**Homo sapiens ETFRF1, Electron transfer flavoprotein regulatory factor 1**

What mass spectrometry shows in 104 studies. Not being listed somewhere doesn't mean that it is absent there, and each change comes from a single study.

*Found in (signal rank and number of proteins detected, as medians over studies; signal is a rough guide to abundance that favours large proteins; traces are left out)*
- occipital artery: rank 1200 of 4200 (1 study)
- sperm: rank 1500 of 5000 (3 studies, 1400 to 2200)
- primary hepatocytes: rank 1700 of 5400 (2 studies, 1600 to 1800)
- myocardium: rank 1800 of 6000 (1 study)
- heart: rank 1500 of 4200 (3 studies, 590 to 2100)
- left ventricle: rank 1700 of 5000 (5 studies, 1400 to 2800)
- hepatocytes: rank 1700 of 4800 (4 studies, 1200 to 2700)
- heart left ventricle: rank 1900 of 5500 (3 studies, 1800 to 2700)
- temporal artery: rank 1700 of 4200 (1 study)
- soleus muscle: rank 1800 of 4700 (2 studies)
- skeletal muscle: rank 1400 of 2800 (6 studies, 960 to 1600)
- left atrium: rank 2000 of 5300 (1 study)
- neurons: rank 2100 of 5800 (1 study)
- AMO-1 cells: rank 2000 of 5300 (1 study)
- right atrium: rank 2200 of 5200 (2 studies, 2000 to 2300)
- telencephalic organoids: rank 2400 of 5900 (1 study)
- double-positive cells: rank 2500 of 5800 (1 study)
- KURAMOCHI cells: rank 2600 of 5100 (1 study)
- interventricular septum: rank 2700 of 5400 (1 study)
- liver: rank 2600 of 4900 (12 studies, middle half 2000 to 2700)
- neural progenitor cells: rank 3000 of 5700 (1 study)
- HepG2 cells: rank 3600 of 8000 (4 studies, 2300 to 5400)
- gastric cancer cell lines: rank 3600 of 7500 (1 study)
- jejunal enterocytes: rank 3300 of 6200 (1 study)
- mobilized peripheral blood CD34+ cells: rank 4000 of 8300 (1 study)
- SW620 cells: rank 3800 of 6800 (1 study)
- LNCaP cells: rank 3900 of 6600 (3 studies, 2400 to 4500)
- leukemic stem/progenitor cells: rank 4300 of 7800 (1 study)
- kidney tubulointerstitium: rank 4000 of 6800 (1 study)
- SW480 cells: rank 4500 of 8500 (3 studies, 4200 to 5400)
- adrenal gland: rank 4100 of 6900 (2 studies, 3700 to 4400)
- PSN1 cells: rank 4700 of 8900 (1 study)
- blastocyst: rank 3800 of 5800 (1 study)
- induced neurons: rank 4400 of 7600 (1 study)
- AML cells: rank 4100 of 6600 (1 study)
- HEK293 cells: rank 4400 of 7400 (2 studies, 4100 to 4700)
- testis: rank 4000 of 5700 (1 study)
- iPSC-derived neurons: rank 4600 of 7600 (2 studies, 4300 to 5000)
- HEK293T cells: rank 5400 of 9000 (2 studies, 4600 to 6100)
- K562 cells: rank 5000 of 7700 (1 study)
- prostate cancer organoids: rank 4900 of 7100 (1 study)
- ovarian tumor: rank 5500 of 8900 (1 study)
- TT cells: rank 5400 of 8100 (1 study)
- iPSC-derived cardiomyocytes: rank 7000 of 11000 (1 study)
- prostate cancer cells: rank 6700 of 9600 (1 study)

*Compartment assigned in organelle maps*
- mitochondrion: NCI-H1975 cells, NCI-H2009 cells, NCI-H727 cells, MRC-5 cells
- mitochondrial matrix: HEK293 cells

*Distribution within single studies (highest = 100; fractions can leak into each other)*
- T47D cells 100, HCC1419 cells 97, MCF7 cells 50, CAL-51 cells 43, down to HCC1143 cells 17
- hepatocytes 100, Kupffer cells 5
- Kasumi-10 cells 100, A3 cells 73, ALL-PO cells 73, COG-LL-355h cells 63, down to P12-ICHIKAWA cells 24

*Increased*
- 22Rv1 prostate cancer cells vs benign RWPE-1 cells, both in MEM — human 22Rv1 prostate cancer cells vs human RWPE-1 benign prostate epithelial cells — 1.8× (n=3)
- riboflavin-deficient vs 1 µM riboflavin medium, 144 h — human A375 melanoma cells — 2.7× (n=5)
- invasive carcinoma vs FOXJ1-negative epithelium — laser-microdissected epithelial cells from human fallopian tube lesions and high-grade serous carcinoma — 1.7× (n=6)
- YRDC knockdown vs control knockdown, both in high threonine medium — human GSC456 glioblastoma stem cells — 1.4× (n=4)
- chronic heat stress 39 °C for 4 days vs 37 °C, wild type — human HEK293T cells — 1.6× (n=3)
- chronic heat stress 39 °C for 4 days vs 37 °C, Hsp90α knockout — human HEK293T cells — 2.2× (n=3)
- chronic heat stress 39 °C for 4 days vs 37 °C, Hsp90β knockout — human HEK293T cells — 1.9× (n=3)
- narciclasine (24 h) vs DMSO — human HMC3 microglial cells — 1.5× (n=3)
- day 7 of neuronal induction vs undifferentiated iPSCs — human iPSC-derived cells carrying doxycycline-inducible NGN2, cultured feeder-free — 3× (n=3)
- day 14 of neuronal induction vs undifferentiated iPSCs — human iPSC-derived cells carrying doxycycline-inducible NGN2, cultured feeder-free — 3.4× (n=3)
- day 60 vs day 5 of maturation, wild type — human iPSC-derived cardiomyocytes — 13× (n=3)
- day 60 vs day 5 of maturation, cTnC D65A mutant — human iPSC-derived cardiomyocytes — 6.2× (n=3)
- iPSC-derived endothelial cells (day 21) vs undifferentiated iPSCs — human iPSC-derived endothelial cells vs human induced pluripotent stem cells — 4.2× (n=3)
- day 9 of differentiation vs day 0 iPSCs — human Ff-I01 iPSCs differentiated into hepatocyte-like cells in 2D culture — 1.5× (n=3)
- day 17 of differentiation vs day 0 iPSCs — human Ff-I01 iPSCs differentiated into hepatocyte-like cells in 2D culture — 4.6× (n=2)
- day 21 of differentiation vs day 0 iPSCs — human Ff-I01 iPSCs differentiated into hepatocyte-like cells in 2D culture — 5.9× (n=3)
- LNCaP prostate cancer cells vs benign RWPE-1 cells, both in MEM — human LNCaP prostate cancer cells vs human RWPE-1 benign prostate epithelial cells — 2.7× (n=3)
- 10 nM R1881 vs ethanol vehicle — human LNCaP cells grown in charcoal-stripped serum medium — 1.5× (n=3)
- STARD7 shRNA knockdown vs control shRNA — human MCF7 breast cancer cells — 2× (n=3)
- tamoxifen-resistant (TAMR) vs parental, both serum-starved and unstimulated — human MCF7 breast cancer cells — 1.6× (n=3)
- E14 (1 µM, 18 h) vs DMSO — human MM.1S multiple myeloma cells — 1.9× (n=4)
- 500 nM brequinar (7 days) vs DMSO — human PaTu-8902 pancreatic cancer cells — 1.3× (n=3)
- 5 uM brequinar (7 days) vs DMSO — human PaTu-8902 pancreatic cancer cells — 1.7× (n=3)
- 10 µM TBBPA vs DMSO (8 days) — in vitro differentiated human SGBS adipocytes — 1.6× (n=4)
- 10 µM TBBPS vs DMSO (8 days) — in vitro differentiated human SGBS adipocytes — 1.8× (n=4)
- 10 µM TCBPA vs DMSO (8 days) — in vitro differentiated human SGBS adipocytes — 1.7× (n=4)
- 10 µM TCBPS vs DMSO (8 days) — in vitro differentiated human SGBS adipocytes — 1.8× (n=4)
- retinoic acid in 10% FBS for 6 days vs undifferentiated — human SH-SY5Y neuroblastoma cells — quantified only in high RA d6 (n=3)
- differentiation for 10 days vs undifferentiated, wild type — human SH-SY5Y neuroblastoma cells — 4.5× (n=3)
- long-term endurance training vs untrained, in men — vastus lateralis skeletal muscle of adult men — 1.5× (n=9)
- day 60 vs day 40 — intact dorsal forebrain-enriched telencephalic organoids grown from human H9 embryonic stem cells — 1.6× (n=3)
- MVA infection with cytosine arabinoside (12 h) vs mock-infected (12 h) — PMA-differentiated human THP-1 macrophages — 1.4× (n=2)

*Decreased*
- EBV infection (2 days) vs uninfected — primary B cells isolated from human peripheral blood and cultured — 1.7× (n=3)
- EBV infection (4 days) vs uninfected — primary B cells isolated from human peripheral blood and cultured — 3.1× (n=3)
- EBV infection (7 days) vs uninfected — primary B cells isolated from human peripheral blood and cultured — 3× (n=3)
- EBV infection (14 days) vs uninfected — primary B cells isolated from human peripheral blood and cultured — 2.2× (n=3)
- non-peripartum cardiomyopathy vs healthy donors — left ventricular myocardium of adult women — 1.6× (n=4)
- iPSC 201B7 vs parental dermal fibroblasts — human induced pluripotent stem cells 201B7 vs human dermal fibroblasts HDF1388 in culture — 4.1× (n=3)
- HSV-1 (MOI 1, 5 days) vs mock infection — human iPSC-derived (KOLF2.1J) neurons differentiated for 21 days — 1.7× (n=3)
- lymphocyte-rich hepatocellular carcinoma vs adjacent normal tissue — formalin-fixed paraffin-embedded liver tissue from patients with hepatocellular carcinoma — 2.2× (n=13)
- PC3 prostate cancer cells vs benign RWPE-1 cells, both in MEM — human PC3 prostate cancer cells vs human RWPE-1 benign prostate epithelial cells — 1.6× (n=3)

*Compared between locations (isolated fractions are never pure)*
- density fraction 4 (endo-lysosomal-enriched EVs) vs fraction 1 (plasma membrane-enriched EVs) — extracellular vesicles isolated by density gradient from postmortem brain tissue of individuals with Alzheimer's disease — 1.8× lower (n=8)
- density fraction 7 (mitochondria-enriched EVs) vs fraction 4 (endo-lysosomal-enriched EVs) — extracellular vesicles isolated by density gradient from postmortem brain tissue of individuals with Alzheimer's disease — 5.5× lower (n=8)
- density fraction 8 vs fraction 1 — extracellular vesicles isolated by density gradient from postmortem brain tissue of individuals with Alzheimer's disease — 37× lower (n=5)
- membrane/organelle fraction vs cytosol, resting cells — Homo sapiens CD4+ T cells — 13× higher (n=3)
- KURAMOCHI vs NIHOVCAR3 cells — Homo sapiens — quantified only in KURAMOCHI (n=6)
- KURAMOCHI vs CAOV3 cells — Homo sapiens — quantified only in KURAMOCHI (n=6)
- liver sinusoidal endothelial cells vs hepatocytes — Homo sapiens — quantified only in Hepatocytes (n=3)
- hSYN1::dTomato+ neurons vs SOX2::EGFP+ progenitors at day 40 — Homo sapiens — 1.6× higher (n=3)
- hSYN1::dTomato+ neurons vs SOX2::EGFP+ progenitors at day 60 — Homo sapiens — 1.9× higher (n=3)
- hSYN1::dTomato+ neurons vs SOX2::EGFP+ progenitors at day 90 — Homo sapiens — 2.2× higher (n=3)